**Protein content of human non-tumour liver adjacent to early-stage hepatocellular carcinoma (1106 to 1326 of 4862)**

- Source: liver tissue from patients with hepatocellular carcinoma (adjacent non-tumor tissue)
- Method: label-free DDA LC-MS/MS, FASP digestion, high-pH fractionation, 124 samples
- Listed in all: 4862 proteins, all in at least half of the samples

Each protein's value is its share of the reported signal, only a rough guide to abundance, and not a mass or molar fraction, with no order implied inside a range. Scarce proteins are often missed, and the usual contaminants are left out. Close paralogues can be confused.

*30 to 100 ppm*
- ABCA6 (ATP-binding cassette sub-family A member 6)
- ACAD9 (Complex I assembly factor ACAD9, mitochondrial)
- ACOX3 (Peroxisomal acyl-coenzyme A oxidase 3)
- ACSM5 (Acyl-coenzyme A synthetase ACSM5, mitochondrial)
- ADI1 (Acireductone dioxygenase)
- AFG3L2 (Mitochondrial inner membrane m-AAA protease component AFG3L2)
- AFMID (Kynurenine formamidase)
- AGT (Angiotensinogen)
- AHSA1 (Activator of 90 kDa heat shock protein ATPase homolog 1)
- AIMP2 (Aminoacyl tRNA synthase complex-interacting multifunctional protein 2)
- AMT (Aminomethyltransferase, mitochondrial)
- ANXA11 (Annexin A11)
- AP1G1 (AP-1 complex subunit gamma-1)
- AP1M1 (AP-1 complex subunit mu-1)
- APOA2 (Apolipoprotein A-II)
- APOC1 (Apolipoprotein C-I)
- APOL2 (Apolipoprotein L2)
- ARL6IP1 (ADP-ribosylation factor-like protein 6-interacting protein 1)
- ARL6IP5 (PRA1 family protein 3)
- ARMT1 (Damage-control phosphatase ARMT1)
- ARPC1A (Actin-related protein 2/3 complex subunit 1A)
- ARPC3 (Actin-related protein 2/3 complex subunit 3)
- ARPC5 (Actin-related protein 2/3 complex subunit 5)
- ARSL (Arylsulfatase L)
- BASP1 (Brain acid soluble protein 1)
- BBOX1 (Gamma-butyrobetaine dioxygenase)
- BCKDK (Branched-chain alpha-ketoacid dehydrogenase kinase)
- BGN (Biglycan)
- BSG (Basigin)
- CAMK2D (Calcium/calmodulin-dependent protein kinase type II subunit delta)
- CAPN2 (Calpain-2 catalytic subunit)
- CARHSP1 (Calcium-regulated heat-stable protein 1)
- CAVIN2 (Caveolae-associated protein 2)
- CD14 (Monocyte differentiation antigen CD14)
- CERS2 (Ceramide synthase 2)
- CLUH (Clustered mitochondria protein homolog)
- CNP (2',3'-cyclic-nucleotide 3'-phosphodiesterase)
- COBLL1 (Cordon-bleu protein-like 1)
- COL18A1 (Collagen alpha-1(XVIII) chain)
- COL6A1 (Collagen alpha-1(VI) chain)
- COQ5 (2-methoxy-6-polyprenyl-1,4-benzoquinol methylase, mitochondrial)
- CORO1C (Coronin-1C)
- COTL1 (Coactosin-like protein)
- COX6B1 (Cytochrome c oxidase subunit 6B1)
- COX6C (Cytochrome c oxidase subunit 6C)
- CPOX (Oxygen-dependent coproporphyrinogen-III oxidase, mitochondrial)
- CTTN (Src substrate cortactin)
- CYP2B6 (Cytochrome P450 2B6)
- DDAH2 (Putative hydrolase DDAH2)
- DDX3X (ATP-dependent RNA helicase DDX3X)
- DNAJA2 (DnaJ homolog subfamily A member 2)
- DNAJB11 (DnaJ homolog subfamily B member 11)
- DNM2 (Dynamin-2)
- DNPH1 (5-hydroxymethyl-dUMP N-hydrolase)
- DSTN (Destrin)
- DUSP3 (Dual specificity protein phosphatase 3)
- EIF2S2 (Eukaryotic translation initiation factor 2 subunit 2)
- EIF3D (Eukaryotic translation initiation factor 3 subunit D)
- EIF3E (Eukaryotic translation initiation factor 3 subunit E)
- EIF3F (Eukaryotic translation initiation factor 3 subunit F)
- EIF3I (Eukaryotic translation initiation factor 3 subunit I)
- EIF5 (Eukaryotic translation initiation factor 5)
- EPB41L2 (Band 4.1-like protein 2)
- EPS8L2 (Epidermal growth factor receptor kinase substrate 8-like protein 2)
- ERLIN1 (Erlin-1)
- F9 (Coagulation factor IX)
- FAM120A (Constitutive coactivator of PPAR-gamma-like protein 1)
- FBN1 (Fibrillin-1)
- FGGY (FGGY carbohydrate kinase domain-containing protein)
- FHL1 (Four and a half LIM domains protein 1)
- FIS1 (Mitochondrial fission 1 protein)
- FKBP5 (Peptidyl-prolyl cis-trans isomerase FKBP5)
- FUCA1 (Tissue alpha-L-fucosidase)
- GARS1 (Glycine--tRNA ligase)
- GDI1 (Rab GDP dissociation inhibitor alpha)
- GGH (Gamma-glutamyl hydrolase)
- GK/GK3 (Glycerol kinase)
- GLB1 (Beta-galactosidase)
- GLRX (Glutaredoxin-1)
- GMPPA (Mannose-1-phosphate guanylyltransferase regulatory subunit alpha)
- GNE (Bifunctional UDP-N-acetylglucosamine 2-epimerase/N-acetylmannosamine kinase)
- GNG12 (Guanine nucleotide-binding protein G(I)/G(S)/G(O) subunit gamma-12)
- GPHN (Gephyrin)
- GRPEL1 (GrpE protein homolog 1, mitochondrial)
- GSTM3 (Glutathione S-transferase Mu 3)
- HARS1 (Histidine--tRNA ligase, cytoplasmic)
- HDAC6 (Protein deacetylase HDAC6)
- HDHD5 (Haloacid dehalogenase-like hydrolase domain-containing 5)
- HLA-DRB1 (HLA class II histocompatibility antigen, DRB1 beta chain)
- HMGN2 (Non-histone chromosomal protein HMG-17)
- HNRNPUL2 (Heterogeneous nuclear ribonucleoprotein U-like protein 2)
- HOGA1 (4-hydroxy-2-oxoglutarate aldolase, mitochondrial)
- HPGD (15-hydroxyprostaglandin dehydrogenase [NAD(+)])
- HSP90AB2P (Putative heat shock protein HSP 90-beta 2)
- HUWE1 (E3 ubiquitin-protein ligase HUWE1)
- IDH3A (Isocitrate dehydrogenase [NAD] subunit alpha, mitochondrial)
- IGKV3-20 (Immunoglobulin kappa variable 3-20)
- IMPDH2 (Inosine-5'-monophosphate dehydrogenase 2)
- ITPR2 (Inositol 1,4,5-trisphosphate-gated calcium channel ITPR2)
- JUP (Junction plakoglobin)
- KIF5B (Kinesin-1 heavy chain)
- LAMP2 (Lysosome-associated membrane glycoprotein 2)
- LETM1 (Mitochondrial proton/calcium exchanger protein)
- LGMN (Legumain)
- LIMS1 (LIM and senescent cell antigen-like-containing domain protein 1)
- LYPLA1 (Acyl-protein thioesterase 1)
- LYPLAL1 (Lysophospholipase-like protein 1)
- MAPK1 (Mitogen-activated protein kinase 1)
- MARS1 (Methionine--tRNA ligase, cytoplasmic)
- MAT2B (Methionine adenosyltransferase 2 subunit beta)
- MBL2 (Mannose-binding protein C)
- MGMT (Methylated-DNA--protein-cysteine methyltransferase)
- MIA2 (Melanoma inhibitory activity protein 2)
- MPI (Mannose-6-phosphate isomerase)
- MVD (Diphosphomevalonate decarboxylase)
- MYH14 (Myosin-14)
- NACA (Nascent polypeptide-associated complex subunit alpha, muscle-specific form)
- NARS1 (Asparagine--tRNA ligase, cytoplasmic)
- NAXD (ATP-dependent (S)-NAD(P)H-hydrate dehydratase)
- NBAS (NBAS subunit of NRZ tethering complex)
- NDRG1 (Protein NDRG1)
- NDUFA10 (NADH dehydrogenase [ubiquinone] 1 alpha subcomplex subunit 10, mitochondrial)
- NDUFA12 (NADH dehydrogenase [ubiquinone] 1 alpha subcomplex subunit 12)
- NDUFA9 (NADH dehydrogenase [ubiquinone] 1 alpha subcomplex subunit 9, mitochondrial)
- NDUFB10 (NADH dehydrogenase [ubiquinone] 1 beta subcomplex subunit 10)
- NDUFS3 (NADH dehydrogenase [ubiquinone] iron-sulfur protein 3, mitochondrial)
- NDUFV2 (NADH dehydrogenase [ubiquinone] flavoprotein 2, mitochondrial)
- NLN (Neurolysin, mitochondrial)
- NPC2 (NPC intracellular cholesterol transporter 2)
- NSF (Vesicle-fusing ATPase)
- NSFL1C (NSFL1 cofactor p47)
- NUCKS1 (Nuclear ubiquitous casein and cyclin-dependent kinase substrate 1)
- NUDC (Nuclear migration protein nudC)
- OAT (Ornithine aminotransferase, mitochondrial)
- OLA1 (Obg-like ATPase 1)
- OSBP (Oxysterol-binding protein 1)
- PAFAH1B1 (Platelet-activating factor acetylhydrolase IB subunit beta)
- PAFAH1B2 (Platelet-activating factor acetylhydrolase IB subunit alpha2)
- PAK2 (Serine/threonine-protein kinase PAK 2)
- PDHA1 (Pyruvate dehydrogenase E1 component subunit alpha, somatic form, mitochondrial)
- PHKB (Phosphorylase b kinase regulatory subunit beta)
- PITPNA (Phosphatidylinositol transfer protein alpha isoform)
- PITRM1 (Presequence protease, mitochondrial)
- PLPBP (Pyridoxal phosphate homeostasis protein)
- PMPCB (Mitochondrial-processing peptidase subunit beta)
- POFUT1 (GDP-fucose protein O-fucosyltransferase 1)
- PPL (Periplakin)
- PPM1A (Protein phosphatase 1A)
- PPP2CA (Serine/threonine-protein phosphatase 2A catalytic subunit alpha isoform)
- PRCP (Lysosomal Pro-X carboxypeptidase)
- PRKAB2 (5'-AMP-activated protein kinase subunit beta-2)
- PRKACA (cAMP-dependent protein kinase catalytic subunit alpha)
- PRKAG1 (5'-AMP-activated protein kinase subunit gamma-1)
- PRODH2 (Hydroxyproline dehydrogenase)
- PRPF19 (Pre-mRNA-processing factor 19)
- PRPF8 (Pre-mRNA-processing-splicing factor 8)
- PRPSAP2 (Phosphoribosyl pyrophosphate synthase-associated protein 2)
- PSMB2 (Proteasome subunit beta type-2)
- PSMB5 (Proteasome subunit beta type-5)
- PSMB7 (Proteasome subunit beta type-7)
- PSMB9 (Proteasome subunit beta type-9)
- PSMD12 (26S proteasome non-ATPase regulatory subunit 12)
- PSMD4 (26S proteasome non-ATPase regulatory subunit 4)
- PTPA (Serine/threonine-protein phosphatase 2A activator)
- RAB18 (Ras-related protein Rab-18)
- RBBP9 (Serine hydrolase RBBP9)
- RER1 (Protein RER1)
- RETSAT (All-trans-retinol 13,14-reductase)
- RMDN2 (Regulator of microtubule dynamics protein 2)
- RNF213 (E3 ubiquitin-protein ligase RNF213)
- RPL36 (Large ribosomal subunit protein eL36)
- RPL37A (Large ribosomal subunit protein eL43)
- RPS20 (Small ribosomal subunit protein uS10)
- RPS24 (Small ribosomal subunit protein eS24)
- RPS27L (Ribosomal protein eS27-like)
- RTRAF (RNA transcription, translation and transport factor protein)
- SACM1L (Phosphatidylinositol-3-phosphatase SAC1)
- SCFD1 (Sec1 family domain-containing protein 1)
- SEC24C (Protein transport protein Sec24C)
- SEPTIN9 (Septin-9)
- SERPINB9 (Serpin B9)
- SF3B1 (Splicing factor 3B subunit 1)
- SHPK (Sedoheptulokinase)
- SLC25A22 (Mitochondrial glutamate carrier 1)
- SLC25A4 (ADP/ATP translocase 1)
- SLC37A4 (Glucose-6-phosphate exchanger SLC37A4)
- SLCO1B3 (Solute carrier organic anion transporter family member 1B3)
- SNRNP200 (U5 small nuclear ribonucleoprotein 200 kDa helicase)
- SNX6 (Sorting nexin-6)
- SRPRA (Signal recognition particle receptor subunit alpha)
- SRSF2 (Serine/arginine-rich splicing factor 2)
- SRSF3 (Serine/arginine-rich splicing factor 3)
- ST6GAL1 (Beta-galactoside alpha-2,6-sialyltransferase 1)
- STARD10 (START domain-containing protein 10)
- STIM1 (Stromal interaction molecule 1)
- STOML2 (Stomatin-like protein 2, mitochondrial)
- STRAP (Serine-threonine kinase receptor-associated protein)
- SUB1 (Activated RNA polymerase II transcriptional coactivator p15)
- SULT1E1 (Sulfotransferase 1E1)
- TAT (Tyrosine aminotransferase)
- TBCA (Tubulin-specific chaperone A)
- THEM6 (Protein THEM6)
- THOP1 (Thimet oligopeptidase)
- TPD52 (Tumor protein D52)
- TPM1 (Tropomyosin alpha-1 chain)
- TPR (Nucleoprotein TPR)
- TSN (Translin)
- TUBA1A (Tubulin alpha-1A chain)
- TWF1 (Twinfilin-1)
- TWF2 (Twinfilin-2)
- TXNDC17 (Thioredoxin domain-containing protein 17)
- UBA6 (Ubiquitin-like modifier-activating enzyme 6)
- UBE2L3 (Ubiquitin-conjugating enzyme E2 L3)
- UBE2V1 (Ubiquitin-conjugating enzyme E2 variant 1)
- UPF1 (Regulator of nonsense transcripts 1)
- UQCRFS1 (Cytochrome b-c1 complex subunit Rieske, mitochondrial)
- UQCRH (Cytochrome b-c1 complex subunit 6, mitochondrial)
- USP14 (Ubiquitin carboxyl-terminal hydrolase 14)
- USP9X (Ubiquitin carboxyl-terminal hydrolase 9X)
- VDAC3 (Non-selective voltage-gated ion channel VDAC3)
- XPNPEP1 (Xaa-Pro aminopeptidase 1)